MSMEG_1629 Uncharacterized protein, Mycolicibacterium smegmatis

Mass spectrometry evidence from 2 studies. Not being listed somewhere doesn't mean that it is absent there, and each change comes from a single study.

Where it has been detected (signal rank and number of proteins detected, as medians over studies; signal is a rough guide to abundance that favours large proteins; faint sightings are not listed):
* cultured cells  rank 1600 of 3600 (1 study)

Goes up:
* riboflavin supplementation vs none [Mycolicibacterium smegmatis wild-type cells grown to mid-log phase in 7H9 medium]: 1.5× (n=3)

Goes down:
* heat shock 45 °C for 3 h vs 37 °C, wild type [Mycolicibacterium smegmatis MC2 155 cultures grown in 7H9 medium]: 2.6× (n=3)